Title: Histidine-rich glycoprotein (HRG), Macaca mulatta

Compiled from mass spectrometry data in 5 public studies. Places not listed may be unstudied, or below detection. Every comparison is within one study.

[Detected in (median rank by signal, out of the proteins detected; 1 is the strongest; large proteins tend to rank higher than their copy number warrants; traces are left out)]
cerebrospinal fluid — no. 27 of 750 (1 study)
ovary — no. 140 of 4400 (1 study)
femoral vein — no. 130 of 3300 (1 study)
facial skin — no. 140 of 3400 (1 study)
uterus — no. 220 of 4800 (1 study)
aortic arch — no. 220 of 4800 (1 study)
carotid artery — no. 240 of 4500 (1 study)
skin of back — no. 260 of 5300 (1 study)
femoral artery — no. 250 of 3500 (1 study)
thyroid gland — no. 320 of 5000 (1 study)
spleen — no. 370 of 6400 (1 study)
lung — no. 390 of 6200 (1 study)
seminal plasma — no. 200 of 1600 (1 study)
adrenal gland — no. 440 of 7100 (1 study)
cecum — no. 430 of 6500 (1 study)
liver — no. 390 of 4900 (1 study)
ileocecum — no. 430 of 5300 (1 study)
pituitary gland — no. 600 of 7200 (1 study)
stomach — no. 640 of 6600 (1 study)
kidney — no. 670 of 5900 (1 study)
duodenum — no. 700 of 5900 (1 study)
pancreas — no. 1400 of 5300 (1 study)

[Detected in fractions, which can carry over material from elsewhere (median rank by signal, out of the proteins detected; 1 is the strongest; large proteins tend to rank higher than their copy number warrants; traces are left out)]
blood plasma, depleted of abundant proteins — no. 8 of 300 (1 study)
amniotic fluid, depleted of abundant proteins — no. 21 of 1300 (1 study)

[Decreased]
albumin-depleted amniotic fluid from pregnant rhesus macaques | gestation day 110 vs day 85 | 1.9-fold (n=7)
albumin-depleted amniotic fluid from pregnant rhesus macaques | gestation day 135 vs day 85 | 2.1-fold (n=7)